Title: Homo sapiens SCAMP2 Secretory carrier-associated membrane protein 2 [O15127] (entries 1 to 264 of 793)

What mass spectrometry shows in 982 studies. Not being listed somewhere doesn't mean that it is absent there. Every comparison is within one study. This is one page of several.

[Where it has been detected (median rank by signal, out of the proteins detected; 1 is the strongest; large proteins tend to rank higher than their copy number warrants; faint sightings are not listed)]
• patient-derived tumoroids; rank 210 of 6600 (1 study)
• induced hepatocytes; rank 390 of 5900 (1 study)
• bile duct; rank 440 of 4600 (1 study)
• PEO1 cells; rank 530 of 6300 (1 study)
• microglia; rank 660 of 7200 (1 study)
• hepatocyte-like cells; rank 520 of 3300 (1 study)
• monocyte-derived macrophages; rank 640 of 4300 (9 studies, middle half 570 to 1100)
• MUTZ-3 cells; rank 660 of 4200 (1 study)
• CD8+ T cell clones; rank 560 of 2800 (1 study)
• SU-DIPGXIII cells; rank 560 of 2600 (1 study)
• articular chondrocytes; rank 940 of 7200 (1 study)
• liver spheroids; rank 890 of 5900 (1 study)
• CD4+ CAR-T cells; rank 840 of 5100 (1 study)
• CD8+ CAR-T cells; rank 940 of 6400 (1 study)
• melanoma tumor; rank 620 of 2700 (1 study)
• ML-2 cells; rank 980 of 5800 (1 study)
• bone marrow; rank 800 of 3800 (2 studies, 510 to 1100)
• mature monocyte-derived dendritic cells (Homo sapiens with human herpesvirus 1); rank 820 of 3800 (1 study)
• amniotic fluid cells; rank 710 of 2700 (1 study)
• macrophages; rank 840 of 3600 (2 studies, 670 to 1000)
• hepatic stellate cells; rank 1100 of 6400 (1 study)
• jejunal enteroids; rank 1200 of 6700 (1 study)
• 3D bone model; rank 840 of 3300 (1 study)
• mature monocyte-derived dendritic cells (Homo sapiens with human herpesvirus 2); rank 900 of 3800 (1 study)
• iPSC-derived macrophages; rank 980 of 4500 (4 studies, 480 to 1500)
• skin organoid epidermis; rank 1200 of 7100 (1 study)
• A431 cells; rank 1300 of 7900 (3 studies, 1100 to 3700)
• monocyte-derived mature dendritic cells (Homo sapiens with Human alphaherpesvirus 1); rank 940 of 3900 (1 study)
• platelets; rank 860 of 3300 (6 studies, 440 to 1200)
• hepatic progenitor cells; rank 880 of 3400 (1 study)
• limbal epithelial stem cells; rank 970 of 4100 (1 study)
• HCC38 cells; rank 470 of 960 (1 study)
• adrenal gland; rank 1200 of 6300 (3 studies, 810 to 2500)
• ABC-1 cells; rank 890 of 3300 (1 study)
• pancreatic tumor epithelium; rank 880 of 3200 (1 study)
• THP-1 macrophages; rank 1100 of 4900 (7 studies, 720 to 3700)
• AML cells; rank 1200 of 6000 (3 studies, 1100 to 1500)
• prostate tumor orthograft (Homo sapiens with Mus musculus); rank 860 of 3000 (1 study)
• mature monocyte-derived dendritic cells; rank 980 of 3800 (1 study)
• bronchial epithelial cells (Homo sapiens with Severe acute respiratory syndrome coronavirus 2); rank 1200 of 5400 (1 study)
• blood; rank 940 of 3400 (1 study)
• liver sinusoidal endothelial cells; rank 1300 of 6800 (1 study)
• monocytes (Homo sapiens with Zika virus); rank 880 of 2800 (1 study)
• neutrophils; rank 940 of 3200 (3 studies, 870 to 2400)
• intermediate monocytes; rank 1100 of 4100 (1 study)
• A549-ACE2 cells (Homo sapiens with Severe acute respiratory syndrome-related coronavirus); rank 1300 of 5700 (1 study)
• monocyte-derived mature dendritic cells (Homo sapiens with Human alphaherpesvirus 2); rank 1000 of 3900 (1 study)
• peripheral blood AML blasts; rank 1300 of 5500 (1 study)
• monocyte-derived mature dendritic cells; rank 1100 of 3900 (1 study)
• monocyte-derived dendritic cells; rank 780 of 2100 (1 study)
• intestinal organoid monolayers (Homo sapiens with microbial community); rank 1400 of 6300 (1 study)
• KM12C cells; rank 1400 of 6800 (1 study)
• Kasumi-1 cells; rank 1300 of 5200 (2 studies, 760 to 1800)
• dermis; rank 870 of 2500 (2 studies, 180 to 1600)
• AML blasts; rank 1300 of 5800 (2 studies, 1200 to 1400)
• bronchial epithelial cells (Homo sapiens with Severe acute respiratory syndrome-related coronavirus); rank 1300 of 5400 (1 study)
• Mono-Mac-6 cells; rank 1400 of 6000 (1 study)
• Huh7 cells; rank 1500 of 7000 (12 studies, middle half 1200 to 3300)
• peripheral blood leukemia cells; rank 1400 of 5600 (3 studies, 1200 to 1400)
• AMO-1 cells; rank 1300 of 5300 (1 study)
• placenta; rank 920 of 2500 (1 study)
• blood neutrophils; rank 1200 of 4000 (7 studies, 930 to 1600)
• QBI-293 cells; rank 1500 of 7000 (1 study)
• keratinocytes; rank 1200 of 4000 (5 studies, 1100 to 1600)
• small airway; rank 940 of 2600 (1 study)
• HSC-6 cells; rank 1100 of 3200 (1 study)
• hESC-derived organoids; rank 1600 of 7200 (1 study)
• SK-MEL-147 cells; rank 1700 of 8000 (1 study)
• HMC3 cells; rank 1700 of 8100 (2 studies, 1000 to 2300)
• kidney tubules; rank 1300 of 5000 (1 study)
• bronchial epithelial cells; rank 1400 of 5500 (1 study)
• leukemic stem/progenitor cells; rank 1700 of 7800 (1 study)
• HEK293T cells (Homo sapiens with Severe acute respiratory syndrome coronavirus 2); rank 1400 of 5200 (1 study)
• SEM cells; rank 1700 of 8100 (1 study)
• gastric cancer cell lines; rank 1700 of 7500 (1 study)
• BLM cells; rank 1700 of 7700 (1 study)
• IMR-90 cells; rank 1700 of 7500 (1 study)
• pancreatic tumor; rank 1400 of 5100 (4 studies, 1100 to 3900)
• germinal vesicle oocytes; rank 1500 of 6000 (1 study)
• THP-1 cells; rank 1300 of 4400 (17 studies, middle half 880 to 1600)
• exocrine pancreas; rank 1500 of 5800 (2 studies, 1400 to 1600)
• MM6 cells; rank 1500 of 5900 (1 study)
• oral squamous cell carcinoma; rank 1300 of 4600 (1 study)
• peripheral blood leukocytes; rank 1300 of 4100 (1 study)
• breast tumor; rank 1400 of 4600 (5 studies, 830 to 1900)
• Flp-In T-REx 293 cells; rank 1800 of 8300 (1 study)
• sperm; rank 1300 of 4500 (6 studies, 820 to 1800)
• prostate cancer organoids; rank 1700 of 7100 (1 study)
• induced regulatory T cells; rank 1200 of 3500 (1 study)
• skeletal muscle myotubes; rank 1200 of 3600 (1 study)
• MOLM-13 cells; rank 1800 of 7600 (2 studies, 1700 to 1800)
• SiHa cells (Homo sapiens with Human papillomavirus type 16); rank 1300 of 3900 (1 study)
• myotubes; rank 1200 of 3700 (2 studies)
• subcutaneous adipose tissue; rank 1300 of 3900 (3 studies, 1100 to 2500)
• amnion; rank 930 of 2100 (1 study)
• U937 cells; rank 1500 of 5400 (6 studies, 1000 to 4300)
• head and neck squamous cell carcinoma tumor; rank 2000 of 9200 (1 study)
• monocytes; rank 1100 of 2900 (4 studies, 870 to 1300)
• SK-MEL-28 cells; rank 1700 of 7000 (2 studies, 1400 to 2000)
• low-density neutrophils; rank 1200 of 3200 (1 study)
• OE19 cells; rank 1200 of 3200 (1 study)
• metastatic pancreatic ductal adenocarcinoma tumor; rank 1700 of 7000 (1 study)
• placental villi (Homo sapiens with Zika virus); rank 1200 of 3200 (1 study)
• NCI-H1975 cells; rank 1600 of 5500 (2 studies, 1400 to 1700)
• 2-cell embryo; rank 1600 of 6100 (1 study)
• iPSC-derived microglia; rank 1500 of 4800 (4 studies, 430 to 2600)
• THP-1 cells (Homo sapiens with Mycobacterium marinum); rank 1200 of 3100 (1 study)
• esophagus; rank 1400 of 4600 (4 studies, 900 to 2200)
• telencephalic organoids; rank 1600 of 5900 (1 study)
• spleen; rank 1200 of 3200 (1 study)
• jejunal mucosa; rank 1700 of 6400 (1 study)
• LGG275 astrocytoma cells; rank 1600 of 5300 (1 study)
• duodenum; rank 780 of 1300 (2 studies, 610 to 940)
• circulating osteoprogenitor cells; rank 1100 of 2900 (1 study)
• Huh7 cells (Homo sapiens with Dengue virus); rank 920 of 1800 (1 study)
• OCI-AML3 cells; rank 1400 of 4300 (3 studies, 740 to 1600)
• lung adenocarcinoma cells; rank 1800 of 7100 (2 studies, 1700 to 2000)
• SK-N-BE(2) cells; rank 1900 of 7600 (1 study)
• sonicate fluid; rank 1100 of 2700 (1 study)
• blood platelets; rank 1200 of 3200 (3 studies, 790 to 2000)
• esophageal epithelium; rank 1100 of 2500 (1 study)
• cytotrophoblast progenitor cells; rank 1200 of 2900 (1 study)
• enteroids; rank 1800 of 6300 (1 study)
• Huh7 xenograft tumor (Homo sapiens with Mus musculus); rank 1500 of 4400 (1 study)
• NCI-H2030 cells; rank 1700 of 5600 (2 studies, 1300 to 2100)
• OV231 cells; rank 1900 of 7200 (1 study)
• MV4-11 cells; rank 1800 of 6300 (6 studies, 680 to 2100)
• CHME3 cells; rank 1400 of 3800 (1 study)
• T-REx-293 cells; rank 1900 of 7100 (2 studies, 1500 to 2300)
• cultured cancer cells; rank 2000 of 8300 (1 study)
• Calu-3 cells; rank 1900 of 7400 (2 studies, 1500 to 2300)
• placenta barrier model; rank 1900 of 7000 (1 study)
• regulatory T cells; rank 1300 of 3100 (1 study)
• embryonic stem cells; rank 1900 of 7200 (5 studies, 1600 to 5500)
• conventional CD4+ T cells; rank 1200 of 3000 (1 study)
• Ramos cells; rank 1500 of 4500 (5 studies, 900 to 2800)
• HL-60 cells; rank 1700 of 5500 (4 studies, 1200 to 3700)
• pancreatic islets; rank 1600 of 4700 (3 studies, 1300 to 3100)
• intestine; rank 1200 of 2600 (1 study)
• ME-1 cells; rank 1800 of 5800 (1 study)
• PL-21 cells; rank 1800 of 5700 (1 study)
• HMEC-1 cells; rank 1300 of 3300 (1 study)
• pancreas; rank 1600 of 4500 (5 studies, 220 to 2500)
• skin fibroblasts; rank 1600 of 4400 (5 studies, 860 to 2800)
• iPSC-derived cardiomyocytes; rank 1800 of 6000 (3 studies, 1800 to 3300)
• mobilized peripheral blood CD34+ cells; rank 2100 of 8300 (1 study)
• tonsil; rank 1400 of 3600 (2 studies, 1300 to 1500)
• LPS141 cells; rank 1900 of 6600 (1 study)
• NCI-H292 cells; rank 1100 of 2000 (1 study)
• OE33 cells; rank 1700 of 5500 (1 study)
• Huh7 cells (Homo sapiens with Poliovirus); rank 990 of 1800 (1 study)
• adipose tissue mast cells; rank 1300 of 3000 (1 study)
• activated CD4+ T cells; rank 1400 of 3400 (1 study)
• kidney; rank 1500 of 3900 (5 studies, 1100 to 2800)
• chronic lymphocytic leukemia cells; rank 1500 of 3800 (3 studies, 1400 to 2800)
• MNT-1 cells; rank 1800 of 5800 (2 studies, 1500 to 2100)
• granulosa cells; rank 1500 of 4000 (4 studies, 1300 to 2400)
• NCI-H660 cells; rank 2300 of 9500 (1 study)
• pancreatic ductal adenocarcinoma xenograft (Homo sapiens with Mus musculus); rank 1300 of 2800 (1 study)
• pelvis bone marrow; rank 1800 of 5500 (1 study)
• thrombus; rank 1000 of 1800 (2 studies, 850 to 1200)
• DU145 cells; rank 1900 of 6200 (2 studies, 1300 to 2500)
• colon; rank 1600 of 4400 (5 studies, 1400 to 2500)
• HepAD38 cells; rank 1600 of 4400 (1 study)
• liver endothelial cells; rank 2200 of 8400 (1 study)
• placental villi; rank 1400 of 3200 (1 study)
• differentiated neural progenitor cells; rank 1900 of 5900 (1 study)
• OVCAR-3 cells; rank 2300 of 8700 (2 studies, 1800 to 2800)
• KM12SM cells; rank 2000 of 6700 (1 study)
• prostate cancer cells; rank 2300 of 8400 (2 studies, 2000 to 2500)
• pancreatic cancer cells; rank 2000 of 6300 (3 studies, 1300 to 4200)
• HaCaT cells; rank 1900 of 6200 (4 studies, 1200 to 2500)
• Huh7 cells (Homo sapiens with Zika virus); rank 1100 of 1800 (1 study)
• Calu-3 cells (Homo sapiens with Severe acute respiratory syndrome coronavirus 2); rank 2100 of 7400 (4 studies, 1500 to 3700)
• A549-ACE2 cells (Homo sapiens with Severe acute respiratory syndrome coronavirus 2); rank 1800 of 5400 (2 studies, 1300 to 2400)
• pancreatic neuroendocrine neoplasm; rank 2100 of 7000 (1 study)
• NB4 cells; rank 1800 of 4900 (2 studies, 1500 to 2000)
• HEL92.1.7 cells; rank 1900 of 5800 (1 study)
• HAP1 cells; rank 2100 of 7100 (11 studies, middle half 1800 to 3100)
• SET-2 cells; rank 1900 of 5900 (1 study)
• skin mast cells; rank 1400 of 2900 (1 study)
• A673 cells; rank 2000 of 5900 (2 studies, 1800 to 2100)
• double-positive cells; rank 1900 of 5800 (1 study)
• SKM-1 cells; rank 2000 of 6000 (1 study)
• KG-1a cells; rank 2000 of 6000 (1 study)
• Jurkat cells; rank 2100 of 6500 (12 studies, middle half 1800 to 3200)
• SW480 cells; rank 2100 of 6900 (7 studies, 1500 to 4300)
• blastocyst; rank 2000 of 5800 (1 study)
• urinary bladder; rank 1800 of 4600 (1 study)
• Caco-2 cells; rank 1700 of 4500 (5 studies, 1200 to 2700)
• valve interstitial cells; rank 2300 of 7600 (1 study)
• HEK293 cells; rank 2000 of 6000 (45 studies, middle half 1300 to 2600)
• SW48 cells; rank 1500 of 3400 (1 study)
• HFE145 cells; rank 1300 of 2400 (1 study)
• HEK293 Flp-In cells; rank 2400 of 8400 (1 study)
• kidney endothelial cells; rank 2400 of 8500 (1 study)
• lentoid bodies; rank 2400 of 8700 (1 study)
• blood outgrowth endothelial cells; rank 2400 of 8300 (1 study)
• PLB-985 cells; rank 2000 of 5900 (1 study)
• DLD-1 cells; rank 2000 of 5600 (6 studies, 1400 to 3800)
• femoral artery; rank 1600 of 3600 (1 study)
• colorectal tumor; rank 2100 of 6100 (3 studies, 2100 to 3600)
• H1944 cells; rank 1400 of 2700 (1 study)
• A549-ACE2 cells; rank 1900 of 5400 (2 studies, 1300 to 2600)
• peripheral blood mononuclear cells; rank 2100 of 6100 (4 studies, 1100 to 3100)
• SU.86.86 cells; rank 2400 of 7900 (1 study)
• SCC-25 cells; rank 1500 of 3300 (1 study)
• BPH1 cells; rank 1100 of 1600 (1 study)
• visceral adipose tissue; rank 1300 of 2400 (2 studies, 1200 to 1400)
• brain endothelial cells; rank 2500 of 8500 (1 study)
• NUGC-4 cells; rank 1300 of 2300 (1 study)
• T cells; rank 1700 of 3900 (6 studies, 1100 to 2800)
• sputum; rank 1100 of 1800 (1 study)
• OCI-AML2 cells; rank 1900 of 5200 (2 studies, 1700 to 2200)
• skull bone marrow; rank 1800 of 4300 (1 study)
• MAST109 cells; rank 2500 of 8700 (1 study)
• memory T cells; rank 2000 of 5500 (1 study)
• melanoma; rank 2100 of 6100 (2 studies, 1400 to 2800)
• AGS cells; rank 2000 of 5300 (3 studies, 1900 to 2100)
• CD34+ bone marrow cells; rank 1700 of 4100 (1 study)
• CD3+ T cells; rank 1500 of 3100 (1 study)
• Hep3B2.1-7 cells; rank 2200 of 6600 (1 study)
• RCC4 cells; rank 2200 of 6300 (1 study)
• H460 cells; rank 1500 of 3000 (1 study)
• SCC61 cells; rank 1600 of 3300 (1 study)
• HepaRG cells; rank 1300 of 2400 (1 study)
• iPSC-derived cardioids; rank 1900 of 4600 (1 study)
• fibroblasts; rank 2100 of 6000 (4 studies, 1400 to 5000)
• Ewing sarcoma cells; rank 2300 of 7300 (1 study)
• liver; rank 1900 of 4700 (14 studies, middle half 1400 to 2400)
• lung; rank 1900 of 4700 (7 studies, 1100 to 3300)
• RPMI-8226 cells; rank 2200 of 6200 (2 studies, 2100 to 2300)
• epidermal keratinocytes; rank 1600 of 3400 (2 studies, 1300 to 1900)
• kidney cortex; rank 1900 of 4600 (2 studies, 1400 to 2400)
• aortic valve; rank 1700 of 3800 (1 study)
• SK-BR-3 cells; rank 1900 of 4500 (2 studies, 1600 to 2100)
• CD4+ T cells; rank 2400 of 7700 (3 studies, 1800 to 2800)
• synovial fibroblasts; rank 2200 of 6000 (1 study)
• cardiac endothelial cells; rank 2600 of 8400 (1 study)
• LS180 cells; rank 2900 of 11000 (1 study)
• aortic endothelial cells; rank 2200 of 6100 (2 studies, 1700 to 2600)
• KG-1 cells; rank 2200 of 6000 (1 study)
• olfactory mucosa; rank 1600 of 3300 (1 study)
• H4 cells; rank 2000 of 5100 (1 study)
• MKN45 cells; rank 1400 of 2400 (1 study)
• lung endothelial cells; rank 2600 of 8500 (1 study)
• RMG-1 cells; rank 1400 of 2500 (1 study)
• U-87 MG cells; rank 2000 of 5200 (4 studies, 900 to 2800)
• neurons; rank 2100 of 5800 (1 study)
• pancreatic tumor stroma; rank 1200 of 1900 (1 study)
• H441 cells; rank 2500 of 7600 (3 studies, 790 to 2600)
• colorectal adenoma; rank 2000 of 5200 (2 studies, 1200 to 2900)
• HPAF-II cells; rank 1500 of 2700 (3 studies, 1100 to 2200)
• COR-L24 cells; rank 2600 of 8500 (1 study)
• lymphoma cell lines; rank 2700 of 9100 (1 study)
• LNCaP cells; rank 2300 of 6300 (5 studies, 1900 to 3500)
• KCNR cells; rank 2700 of 8700 (1 study)
• HepG2 cells; rank 2200 of 6000 (20 studies, middle half 1900 to 2700)
• bone marrow stromal stem cells; rank 1800 of 3700 (1 study)
• kidney organoids; rank 1800 of 3800 (2 studies, 1200 to 2400)
• glioblastoma stem cells; rank 1400 of 2500 (1 study)
• MDA-MB-415 cells; rank 1800 of 4000 (1 study)
• ileum; rank 1700 of 3500 (1 study)
• SK-N-BE(2)-C cells; rank 2000 of 4700 (1 study)